Title: At5g58370, EngB-type G domain-containing protein, Arabidopsis thaliana

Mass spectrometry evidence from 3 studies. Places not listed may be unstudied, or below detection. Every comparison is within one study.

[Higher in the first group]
  ciaf1-1 mutant vs wild type Col-0, in leaves of mature rosette of Arabidopsis thaliana: 1.4× (n=2)

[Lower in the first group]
  nitrogen starvation vs control with nitrogen, in Arabidopsis thaliana Col-0 plants: 2.3× (n=4)

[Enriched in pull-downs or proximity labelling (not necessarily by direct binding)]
  mtIF3-HA pull-down vs wild-type control pull-down, in anti-HA pull-downs from mitochondria purified from Arabidopsis thaliana: quantified only in mtIF3-HA (n=2)